Polar metabolites in cecal tissue of female C57BL/6J mice given vehicle water and mock gavage

Cecal tissue from 8-week-old female C57BL/6J mice was cleared of contents, washed and extracted in cold methanol for targeted HILIC LC-MS of polar metabolites. These mice drank sweetened water without antibiotic for a week and received a mock glycerol gavage six hours before harvest. They serve as the untreated reference for studying how microbe-derived short-chain fatty acids such as butyrate feed host metabolism and histone acylation in the intestine.

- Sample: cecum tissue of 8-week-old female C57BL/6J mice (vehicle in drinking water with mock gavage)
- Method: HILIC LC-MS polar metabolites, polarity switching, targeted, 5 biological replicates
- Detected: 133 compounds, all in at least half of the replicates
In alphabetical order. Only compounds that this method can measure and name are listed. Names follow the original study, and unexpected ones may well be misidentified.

- 2'-Deoxycytidine
- 2'-Deoxyuridine
- 2-Aminoadipic acid
- 2-Hydroxybutyric acid
- 2-Hydroxyglutaric acid
- 2-Oxoadipic acid
- 2-Oxoglutaric acid
- 3-Hydroxybutyric acid
- 3-Phosphoglyceric acid
- Acetyl-CoA
- Acetylcarnitine
- Adenosine
- ADP
- ADP-ribose
- Alanine
- Allantoin
- AMP
- Anserine
- Arginine
- Argininosuccinic acid
- Asparagine
- Aspartic acid
- ATP
- Betaine
- Butyryl-CoA
- Butyrylcarnitine
- cAMP
- CAR 3:0
- Carbamoylaspartic acid
- Carnitine
- Carnosine
- CDP
- Choline
- cis-Aconitic acid
- Citric acid
- Citrulline
- CMP
- Coenzyme A
- Creatine
- Creatinine
- CTP
- Cystathionine
- Cysteinesulfinic acid
- Cytidine
- Cytosine
- dAMP
- dCMP
- Deoxyguanosine
- Deoxyribose 1-phosphate
- Dihydroxyacetone phosphate
- dTTP
- FAD
- GABA
- GDP
- Glucose
- Glucose 6-phosphate
- Glucuronic acid
- Glutamic acid
- Glutamine
- Glutathione
- Glutathione disulfide
- Glyceric acid
- Glycerol 3-phosphate
- Glycine
- GMP
- GTP
- Guanidoacetic acid
- Guanosine
- Hexose phosphate
- Histidine
- Hydroxyproline
- Hypotaurine
- Hypoxanthine
- IMP
- Inosine
- Isoleucine
- Kynurenic acid
- Kynurenine
- Lactic acid
- Leucine
- Lysine
- Malic acid
- Methionine
- Methionine sulfoxide
- Methylmalonic acid
- myo-Inositol
- N-Acetylcysteine
- N-Acetylglucosamine
- N-Acetylglutamic acid
- N-Acetylglutamine
- N-Acetylmethionine
- N-Acetylornithine
- N-Acetylphenylalanine
- N6-Acetyllysine
- NAD+
- NADP+
- NADPH
- Ornithine
- Orotic acid
- Phenylalanine
- Phosphocholine
- Phosphocreatine
- Phosphoethanolamine
- Pipecolic acid
- Proline
- Pseudouridine
- Pyruvic acid
- Ribose
- Ribulose 5-phosphate
- S-Adenosylhomocysteine
- S-Adenosylmethionine
- Saccharopine
- Sarcosine
- Sedoheptulose 7-phosphate
- Serine
- Succinic acid
- Taurine
- Thiamine
- Thiamine pyrophosphate
- Threonine
- Thymine
- Tryptophan
- Tyrosine
- UDP-GlcNAc
- UDP-glucose
- UDP-glucuronic acid
- UMP
- Uracil
- Uric acid
- Uridine
- UTP
- Valine
- Xanthine

The panel spans amino acids, nucleotides, central carbon intermediates, redox cofactors and acyl-CoAs and acylcarnitines, including butyryl-CoA and butyrylcarnitine, which relate to butyrate use by the gut epithelium. The whole cecal wall was extracted, so epithelium, smooth muscle and blood all contribute.